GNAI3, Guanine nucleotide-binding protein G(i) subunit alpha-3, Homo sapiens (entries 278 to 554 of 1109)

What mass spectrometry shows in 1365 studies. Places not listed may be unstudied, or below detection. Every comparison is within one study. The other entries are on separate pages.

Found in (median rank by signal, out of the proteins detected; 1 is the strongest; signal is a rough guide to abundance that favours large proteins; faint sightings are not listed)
retina: no. 1200 of 4100 (2 studies, 110 to 2300)
MKN45 cells: no. 950 of 2400 (1 study)
iris: no. 1000 of 2800 (1 study)
induced hepatocytes: no. 1500 of 5900 (1 study)
pluripotent stem cells: no. 1400 of 5600 (1 study)
hTERT-BJ-5ta fibroblasts: no. 930 of 2300 (1 study)
ovarian tumor: no. 1700 of 7300 (3 studies, 1200 to 2000)
iPSC-derived microglia: no. 1300 of 4800 (4 studies, 930 to 2400)
NCI-H2030 cells: no. 1500 of 5600 (2 studies, 1100 to 1900)
BeWo b30 cells: no. 1200 of 4000 (1 study)
DU145 cells: no. 1500 of 6200 (2 studies, 1200 to 1900)
ileal surface epithelium: no. 630 of 1100 (1 study)
SW620 cells: no. 1400 of 5000 (6 studies, 1000 to 4200)
SK-N-SH cells (Homo sapiens with West Nile virus): no. 1100 of 3200 (1 study)
amniotic fluid cells: no. 820 of 1800 (3 studies, 640 to 1100)
GAMG cells: no. 1600 of 7000 (2 studies, 1500 to 1800)
kidney tubular epithelial cells: no. 1900 of 9200 (1 study)
esophagus: no. 1000 of 2800 (6 studies, 770 to 1500)
proximal tubular epithelial cells: no. 1600 of 6400 (1 study)
fibroblasts: no. 1500 of 6000 (4 studies, 1100 to 4800)
ARPE-19 cells: no. 1600 of 6600 (2 studies, 900 to 2300)
bone marrow stromal stem cells: no. 1200 of 3700 (1 study)
intrahepatic cholangiocarcinoma cell lines: no. 1000 of 2700 (1 study)
HK-2 cells (Homo sapiens with Severe acute respiratory syndrome coronavirus 2): no. 1300 of 4300 (1 study)
rectal cancer: no. 1200 of 4000 (1 study)
amnion: no. 900 of 2100 (1 study)
blood outgrowth endothelial cells: no. 1800 of 8300 (1 study)
pancreatic islets: no. 1500 of 5800 (2 studies, 1200 to 1800)
carotid artery: no. 920 of 2200 (1 study)
MCF7-TR cells: no. 1100 of 3100 (1 study)
MEG-01 cells: no. 1700 of 7300 (2 studies, 800 to 2600)
peripheral blood AML blasts: no. 1500 of 5500 (1 study)
chorionic villi: no. 770 of 1500 (1 study)
jejunal enteroids: no. 1600 of 6700 (1 study)
SK-N-BE(2) cells: no. 1600 of 6600 (2 studies)
HGEK-16 gingival keratinocytes: no. 1100 of 3100 (1 study)
lymphoblastoid cells: no. 1000 of 2700 (1 study)
gastric cancer cell lines: no. 1700 of 7500 (1 study)
skin: no. 1200 of 3400 (9 studies, middle half 1000 to 1700)
A549 cells (Homo sapiens with Influenza B virus): no. 1500 of 5300 (1 study)
cardiac organoids: no. 1500 of 5200 (2 studies, 1200 to 1700)
lung endothelial cells: no. 1800 of 8500 (1 study)
MCF10A cells: no. 1200 of 3400 (9 studies, middle half 970 to 1300)
olfactory neuroepithelial cells: no. 1100 of 2900 (1 study)
KM12L4a cells: no. 1500 of 5600 (1 study)
naive T cells: no. 1500 of 5400 (1 study)
ES-2 cells: no. 1400 of 4800 (1 study)
monocyte-derived dendritic cells: no. 930 of 2100 (1 study)
pericytes: no. 1600 of 6500 (1 study)
NLF cells: no. 1200 of 3600 (1 study)
SK-OV-3 cells: no. 1300 of 4400 (4 studies, 880 to 2200)
skull: no. 1300 of 4200 (2 studies)
low-density neutrophils: no. 1200 of 3200 (1 study)
uterosacral ligament: no. 600 of 870 (1 study)
exocrine pancreas parenchyma: no. 1000 of 2500 (1 study)
U2OS cells: no. 1400 of 4800 (20 studies, middle half 930 to 1800)
NCI-H1975 cells: no. 1500 of 5500 (2 studies, 1400 to 1600)
iPS cells: no. 1200 of 3400 (5 studies, 980 to 1300)
293T cells: no. 1500 of 5400 (2 studies, 740 to 2300)
endothelial cells: no. 1400 of 4300 (1 study)
skin tumor: no. 1200 of 3500 (2 studies, 55 to 2400)
kidney: no. 1200 of 3200 (5 studies, 720 to 1800)
aortic endothelial cells: no. 1600 of 6100 (2 studies, 1300 to 2000)
LS1034 cells: no. 1800 of 7900 (1 study)
A549 cells: no. 1700 of 6300 (26 studies, middle half 1200 to 2300)
iPSC-derived cardioids: no. 1400 of 4600 (1 study)
intracellular in epithelial cells (Pseudomonas aeruginosa with Homo sapiens): no. 1400 of 4200 (1 study)
placenta barrier model: no. 1800 of 7000 (1 study)
LM3 cells: no. 1500 of 5300 (1 study)
NUGC-4 cells: no. 1000 of 2300 (1 study)
thrombus: no. 890 of 1800 (2 studies, 800 to 980)
QBI-293 cells: no. 1800 of 7000 (1 study)
SCC13 cells: no. 1400 of 4400 (1 study)
B cells: no. 1100 of 2900 (3 studies, 510 to 4400)
prostate tumor orthograft (Homo sapiens with Mus musculus): no. 1200 of 3000 (1 study)
HSC-6 cells: no. 1200 of 3200 (1 study)
oocytes: no. 940 of 1900 (1 study)
glioblastoma primary cells: no. 1200 of 3200 (1 study)
Huh7 cells (Homo sapiens with Severe acute respiratory syndrome coronavirus 2): no. 1600 of 5900 (2 studies, 1300 to 2000)
NCI-H838 cells: no. 1200 of 3100 (1 study)
HL-60 cells: no. 1600 of 5700 (3 studies, 1300 to 3100)
urine: no. 990 of 2100 (4 studies, 340 to 1200)
HaCaT cells: no. 1600 of 5800 (5 studies, 460 to 2800)
OMM2.3 cells: no. 1200 of 3300 (1 study)
DKFZ-BT66 cells: no. 1600 of 5700 (1 study)
white matter: no. 1100 of 2600 (5 studies, 78 to 2800)
3D bone model: no. 1300 of 3300 (1 study)
colon organoids: no. 1600 of 5400 (2 studies, 860 to 2300)
adipose-derived stem cells: no. 1200 of 3100 (1 study)
lymphoma cell lines: no. 2100 of 9100 (1 study)
kidney endothelial cells: no. 2000 of 8500 (1 study)
subcutaneous adipose tissue: no. 1000 of 2200 (3 studies, 960 to 1200)
JHOC-5 cells: no. 1800 of 6900 (2 studies, 1100 to 2500)
U1 cells (Homo sapiens with Human immunodeficiency virus 1): no. 1700 of 6400 (1 study)
differentiated SH-SY5Y cells: no. 800 of 1300 (1 study)
K029A cells: no. 1800 of 6600 (1 study)
SK-HEP-1 cells: no. 1300 of 3600 (1 study)
Panc-1 cells: no. 1800 of 6600 (5 studies, 1400 to 3700)
BxPC-3 cells: no. 1300 of 3300 (3 studies, 1100 to 1300)
Jurkat cells: no. 1800 of 6500 (14 studies, middle half 1500 to 2700)
neural progenitor cells: no. 1800 of 6500 (4 studies, 1200 to 2400)
lung: no. 1400 of 4000 (8 studies, middle half 1200 to 2000)
femoral artery: no. 1300 of 3600 (1 study)
HPAF-II cells: no. 1400 of 3800 (2 studies, 1100 to 1600)
A549 cells (Homo sapiens with Severe acute respiratory syndrome coronavirus 2): no. 1400 of 4100 (4 studies, 1200 to 3100)
Caki-1 cells: no. 1000 of 2200 (1 study)
HCT116 cells: no. 1600 of 5400 (31 studies, middle half 1400 to 2400)
SK-N-BE(2) cells (Homo sapiens with Human alphaherpesvirus 3): no. 1700 of 5600 (1 study)
placental villi (Homo sapiens with Zika virus): no. 1300 of 3200 (1 study)
OCI-AML3 cells: no. 1500 of 4300 (3 studies, 1200 to 2500)
iPSC-derived cardiomyocytes: no. 1700 of 6000 (7 studies, 900 to 2500)
embryonic stem cells: no. 1900 of 7100 (6 studies, 1200 to 3500)
iPSC-derived astrocytes (Homo sapiens with JC polyomavirus): no. 2000 of 7600 (1 study)
Huh7 xenograft tumor (Homo sapiens with Mus musculus): no. 1500 of 4400 (1 study)
22Rv1 cells: no. 1600 of 5200 (7 studies, 950 to 4700)
entorhinal cortex: no. 1600 of 4800 (1 study)
epidermis of skin equivalent: no. 1400 of 3700 (1 study)
OVSAHO cells: no. 1600 of 5000 (1 study)
low-grade serous ovarian cancer cells: no. 1300 of 3400 (1 study)
endothelial colony forming cells: no. 2100 of 8300 (1 study)
lung tumor: no. 1600 of 4700 (5 studies, 670 to 2000)
trigeminal ganglion: no. 1100 of 2300 (1 study)
sonicate fluid: no. 1200 of 2700 (1 study)
RT-112 cells: no. 1200 of 2600 (2 studies, 780 to 1600)
cultured cancer cells: no. 2100 of 8300 (1 study)
colorectal cancer organoids: no. 1800 of 6200 (3 studies, 1700 to 3900)
primary hepatocytes: no. 1700 of 5400 (2 studies, 1600 to 1800)
Flp-In 293 cells: no. 2000 of 7700 (1 study)
skeletal muscle myotubes: no. 1400 of 3400 (2 studies, 1100 to 1600)
placental villi: no. 1300 of 3200 (1 study)
CaOV3 cells: no. 1700 of 5000 (1 study)
HMEC-1 cells: no. 1300 of 3300 (1 study)
Merkel cell carcinoma xenograft tumor (Homo sapiens with Mus musculus): no. 2400 of 11000 (1 study)
H292 cells: no. 960 of 1700 (1 study)
OV81.2 cells: no. 2000 of 7200 (1 study)
1321N1 cells: no. 2400 of 11000 (1 study)
SUM159PT cells: no. 1800 of 5500 (3 studies, 1600 to 2300)
pluripotent stem cell-derived neurons: no. 1500 of 4100 (1 study)
umbilical cord blood: no. 1100 of 2200 (1 study)
cortical neurons: no. 1100 of 2200 (1 study)
frontal cortex: no. 1500 of 4100 (3 studies, 83 to 1800)
stem cell-derived cardiomyocyte aggregates: no. 1500 of 4000 (1 study)
JeKo-1 cells: no. 1800 of 5500 (1 study)
SF188 cells: no. 1200 of 2800 (1 study)
Huh-7 Lunet cells: no. 1200 of 2700 (1 study)
UM-UC-3 cells: no. 1500 of 4100 (2 studies, 670 to 2400)
liver spheroids: no. 1400 of 3600 (2 studies, 890 to 2000)
SUIT-2 cells: no. 1200 of 2500 (1 study)
HPDE cells: no. 1200 of 2500 (1 study)
NCM460 cells: no. 890 of 1300 (1 study)
SW480 cells: no. 2000 of 6700 (8 studies, middle half 1500 to 2700)
kidney cortex: no. 1600 of 4600 (2 studies, 1200 to 2000)
pancreatic stellate cells: no. 1600 of 4200 (1 study)
IMR-32 cells: no. 1400 of 3200 (1 study)
ileum: no. 1400 of 3500 (1 study)
coronary artery endothelial cells: no. 1500 of 3900 (2 studies, 1200 to 1900)
prostate tumor xenograft: no. 940 of 1500 (1 study)
OECM-1 cells: no. 2000 of 6700 (1 study)
granulosa cells: no. 1500 of 4000 (4 studies, 560 to 2200)
prefrontal cortex: no. 2300 of 8500 (1 study)
infrarenal aorta: no. 1200 of 2300 (1 study)
trophoblast stem cells: no. 1800 of 5200 (2 studies, 1300 to 2300)
MDA-MB-231 cells: no. 1700 of 4700 (31 studies, middle half 1200 to 2400)
liver: no. 1700 of 4800 (18 studies, middle half 1300 to 2200)
NCI-H1568 cells: no. 2100 of 7200 (1 study)
HEK293T cells: no. 1800 of 5400 (37 studies, middle half 1300 to 2200)
OE19 cells: no. 1400 of 3200 (1 study)
intestine: no. 1300 of 2600 (1 study)
SaOS-2 cells: no. 1800 of 5400 (2 studies, 1300 to 2400)
KGN cells: no. 1700 of 4600 (2 studies, 1600 to 1800)
colorectal tumor: no. 1600 of 4000 (5 studies, 1400 to 4100)
SK-N-SH cells (Homo sapiens with Severe acute respiratory syndrome coronavirus 2): no. 1700 of 4600 (1 study)
Expi293F cells: no. 1400 of 3400 (1 study)
BPH1 cells: no. 990 of 1600 (1 study)
CD4+CCR6+ T cells: no. 1800 of 5000 (1 study)
induced regulatory T cells: no. 1500 of 3500 (1 study)
hepatic progenitor cells: no. 1400 of 3400 (1 study)
tear fluid: no. 1200 of 2400 (5 studies, 850 to 1800)
neural stem cell spheroids: no. 1300 of 2600 (1 study)
T47D cells: no. 1500 of 3800 (5 studies, 680 to 4300)
RD cells: no. 2200 of 7700 (2 studies, 1500 to 2900)
iPSC-derived cardiac cells: no. 2100 of 6800 (1 study)
OE33 cells: no. 1700 of 4600 (2 studies, 1500 to 1900)
NCI-H1650 cells: no. 1400 of 3300 (1 study)
tumor-associated macrophages: no. 1700 of 4700 (2 studies, 900 to 2500)
HepAD38 cells: no. 1700 of 4400 (1 study)
H9 embryonic stem cells: no. 1700 of 4600 (1 study)
RMG-1 cells: no. 1300 of 2500 (1 study)
A375R cells: no. 1900 of 5600 (1 study)
KURAMOCHI cells: no. 1800 of 5100 (1 study)
hepatocyte-like cells: no. 1400 of 3300 (1 study)
skin fibroblasts: no. 1700 of 4400 (7 studies, 960 to 1900)
perirhinal cortex: no. 1800 of 4900 (1 study)
OVCAR-8 cells: no. 2000 of 6000 (3 studies, 810 to 2200)
OCI-AML2 cells: no. 1800 of 5200 (2 studies, 1500 to 2200)
UT-7 cells: no. 2000 of 5900 (1 study)
conventional CD4+ T cells: no. 1400 of 3000 (1 study)
MelJuSo cells: no. 1800 of 5000 (2 studies, 1300 to 2300)
HFFF-TERT fibroblasts (Homo sapiens with human cytomegalovirus): no. 1900 of 5800 (1 study)
PL45 cells: no. 1300 of 2500 (1 study)
NB1 cells: no. 2300 of 8300 (2 studies, 1300 to 3400)
UMRC-2 cells: no. 1300 of 2400 (1 study)
786-O cells: no. 1000 of 1600 (1 study)
leukemic stem/progenitor cells: no. 2300 of 7800 (1 study)
RERF-LC-KJ cells: no. 1500 of 3300 (1 study)
bone marrow mesenchymal progenitor cells: no. 1500 of 3500 (1 study)
iPSC-derived neural cells: no. 2400 of 8300 (1 study)
thyroid: no. 1200 of 1900 (1 study)
jejunal mucosa: no. 2100 of 6400 (1 study)
RKO cells: no. 2000 of 5600 (8 studies, middle half 1700 to 2700)
CD34+ bone marrow cells: no. 1700 of 4100 (1 study)
VCaP cells: no. 2200 of 7100 (1 study)
mitral valve: no. 1400 of 3000 (1 study)
SW480 and SW620 cells: no. 1600 of 3700 (1 study)
brain microvascular endothelial cells: no. 1800 of 4900 (5 studies, 1700 to 2200)
B-ALL cells: no. 1100 of 1800 (1 study)
Tig120 fibroblasts: no. 1600 of 3500 (1 study)
293T cells (Homo sapiens with Severe acute respiratory syndrome coronavirus 2): no. 2300 of 7600 (1 study)
visceral adipose tissue: no. 1300 of 2400 (2 studies, 1200 to 1300)
HBEC3-KT cells: no. 1800 of 4600 (1 study)
kidney organoids: no. 1700 of 3800 (2 studies, 1400 to 1900)
cancer-associated fibroblasts: no. 2200 of 6700 (2 studies, 1900 to 2500)
colon: no. 1800 of 4400 (6 studies, 210 to 2700)
BT-474 cells: no. 2300 of 7300 (2 studies, 1500 to 3000)
A2780 cells: no. 2300 of 7300 (3 studies, 1500 to 2700)
midbrain organoids: no. 1800 of 4400 (2 studies, 560 to 3000)
AC16 cells (Homo sapiens with Severe acute respiratory syndrome coronavirus 2): no. 1800 of 4400 (1 study)
CD3+ T cells: no. 1500 of 3100 (1 study)
trophectoderm stem cells: no. 1500 of 3000 (1 study)
Ramos cells: no. 2000 of 5500 (4 studies, 980 to 2400)
LN-18 cells: no. 1300 of 2300 (1 study)
LNCaP cells: no. 2100 of 6100 (6 studies, 1300 to 3500)
metastatic pancreatic ductal adenocarcinoma tumor: no. 2300 of 7000 (1 study)
SW48 cells: no. 1600 of 3400 (1 study)
colon submucosa/wall: no. 1500 of 3000 (1 study)
patient-derived glioblastoma cells: no. 1700 of 4100 (1 study)
CA1 region of hippocampus: no. 2000 of 5300 (1 study)
NIH:OVCAR-3 cells: no. 1900 of 4900 (1 study)
IMR-90 cells: no. 2400 of 7500 (1 study)
Ewing sarcoma xenograft tumors (Homo sapiens with Mus musculus): no. 2000 of 5600 (1 study)
regulatory T cells: no. 1500 of 3100 (1 study)
prostate cancer organoids: no. 2300 of 7100 (1 study)
colon mucosa: no. 1700 of 3700 (4 studies, 1400 to 2100)
Hs 766T cells: no. 1400 of 2400 (2 studies, 1300 to 1500)
diffuse intrinsic pontine glioma cells: no. 1400 of 2600 (1 study)
pancreas: no. 1700 of 3600 (6 studies, 250 to 2400)
lung alveoli: no. 1200 of 1700 (1 study)
fibroblastic foci: no. 1500 of 2700 (1 study)
pericytes (Homo sapiens with Human immunodeficiency virus 1 with Severe acute respiratory syndrome coronavirus 2): no. 2300 of 6500 (1 study)
pancreatic duct-like organoids: no. 2000 of 5200 (2 studies, 1500 to 2600)
melanoma tumor: no. 1500 of 2700 (1 study)
HPAC cells: no. 1400 of 2400 (3 studies, 1200 to 2800)
H460 cells: no. 2000 of 4800 (2 studies, 1600 to 2300)
T24 cells: no. 1900 of 4400 (4 studies, 1500 to 2300)
craniopharyngioma: no. 1700 of 3600 (1 study)
glioblastoma tumor: no. 1600 of 3100 (1 study)
motor cortex: no. 1600 of 3000 (1 study)
kidney tubulointerstitium: no. 2400 of 6800 (1 study)
peripheral blood mononuclear cells: no. 2200 of 5900 (5 studies, 460 to 2700)
umbilical vein endothelial cells: no. 2100 of 5600 (4 studies, 230 to 2700)
meibomian gland carcinoma cells: no. 1800 of 3800 (1 study)
mesenchymal stem cells: no. 2000 of 4800 (4 studies, 980 to 2900)
pericytes (Homo sapiens with Severe acute respiratory syndrome coronavirus 2): no. 2300 of 6500 (1 study)
IGROV1 cells: no. 2100 of 5200 (1 study)
HFF-1 cells: no. 2100 of 5400 (3 studies, 1900 to 3100)
acute myeloid leukemia cells: no. 1900 of 4300 (1 study)
hTERT RPE-1 cells: no. 2600 of 7800 (2 studies, 1400 to 3700)
premotor cortex: no. 1800 of 3700 (1 study)
Caco-2 cells (Homo sapiens with Severe acute respiratory syndrome coronavirus 2): no. 2100 of 5100 (4 studies, 1800 to 2400)
coronary artery smooth muscle cells: no. 1700 of 3600 (2 studies, 1600 to 1900)
blood platelets: no. 1300 of 1900 (3 studies, 970 to 1800)
nasal epithelium ALI culture (Homo sapiens with Severe acute respiratory syndrome coronavirus 2): no. 1900 of 4300 (1 study)
liver sinusoidal endothelial cells: no. 2400 of 6800 (1 study)
myospheres: no. 1400 of 2500 (1 study)
mobilized peripheral blood CD34+ cells: no. 2700 of 8300 (1 study)
brown adipocytes: no. 1600 of 3100 (1 study)
brainstem organoids: no. 1600 of 3000 (1 study)